Bos taurus SRA stem-loop-interacting RNA-binding protein, mitochondrial (SLIRP) [Q32P59]

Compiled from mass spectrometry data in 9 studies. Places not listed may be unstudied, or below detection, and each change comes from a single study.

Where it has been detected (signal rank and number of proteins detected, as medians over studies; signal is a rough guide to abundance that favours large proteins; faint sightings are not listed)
• MDBK cells (Bos taurus with Caprine alphaherpesvirus 1); no. 1100 of 3100 (1 study)
• MDBK cells; no. 1100 of 3100 (1 study)
• myoblasts; no. 1500 of 4800 (1 study)
• endometrial epithelial cells; no. 880 of 1700 (1 study)
• granulosa cells; no. 1500 of 4100 (1 study)
• rumen epithelium; no. 1500 of 3000 (1 study)
• blastocyst; no. 1300 of 2300 (1 study)
• testis; no. 2400 of 4400 (1 study)
• kidney; no. 3300 of 5200 (1 study)

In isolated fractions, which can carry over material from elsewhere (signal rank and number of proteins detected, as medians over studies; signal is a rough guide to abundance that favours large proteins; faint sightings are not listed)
• heart, mitochondria; no. 580 of 3500 (1 study)